# CTHT_0065860 – Translocon-associated protein subunit alpha, Chaetomium thermophilum

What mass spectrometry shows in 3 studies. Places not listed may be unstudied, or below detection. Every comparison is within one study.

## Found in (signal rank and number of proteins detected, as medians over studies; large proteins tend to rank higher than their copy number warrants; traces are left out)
  cultured cells; no. 630 of 5000 (1 study)
  mycelium; no. 1900 of 3700 (1 study)

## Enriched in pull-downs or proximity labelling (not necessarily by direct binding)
  ribosome-pellet fraction of anti-FLAG pull-downs from Chaetomium thermophilum membranes | SND3-TwinStrep/CCDC47-FLAG pull-down vs wild-type control pull-down, both in the ribosome-pellet fraction | 2.1x (n=4)